Bacillus subtilis znuC (High-affinity zinc uptake system ATP-binding protein ZnuC)

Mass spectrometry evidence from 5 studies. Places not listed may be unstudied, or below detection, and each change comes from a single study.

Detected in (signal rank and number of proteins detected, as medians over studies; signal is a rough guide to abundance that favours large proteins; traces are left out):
pellicle biofilm [rank 1300 of 2500 (1 study)]
cultured cells [rank 1100 of 1800 (4 studies, 920 to 1500)]

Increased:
20 h vs 8 h of biofilm growth — pellicle biofilm of Bacillus subtilis NCIB 3610 — 5.8× (n=3)
32 h vs 8 h of biofilm growth — pellicle biofilm of Bacillus subtilis NCIB 3610 — 6.1× (n=3)

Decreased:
3% ethanol (60 min) vs untreated — Bacillus subtilis PY79 wild-type cells — 2.5× (n=3)
3% ethanol (60 min) vs untreated, in stressosome deletion strain — Bacillus subtilis PY79 cells with clean deletion of rsbRA-rsbS and all other stressosome components — 1.6× (n=3)
3% ethanol (60 min) vs untreated, in rsbRA/rsbS stop-codon strain — Bacillus subtilis PY79 cells with stop codons in rsbRA and rsbS and deletion of other stressosome components — 1.9× (n=3)